Title: Mus musculus interferon-activable protein 205-B (Mnda)

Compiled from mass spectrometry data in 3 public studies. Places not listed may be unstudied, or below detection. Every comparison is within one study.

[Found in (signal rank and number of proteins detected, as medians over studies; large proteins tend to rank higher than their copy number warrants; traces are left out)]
• Hepa 1-6 cells: #2600 of 4500 (1 study)

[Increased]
• L3-5 dorsal root ganglia of 12-week-old male mice; spared nerve injury vs sham, 10 days after surgery: 2× (n=6)
• macrophages differentiated in culture from mouse Hoxb8 progenitors with M-CSF; LPS (100 ng/ml, 24 h) vs untrained: 9.5× (n=4)
• macrophages differentiated in culture from mouse Hoxb8 progenitors with M-CSF; poly(I:C) (10 µg/ml, 24 h) vs untrained: 8.9× (n=4)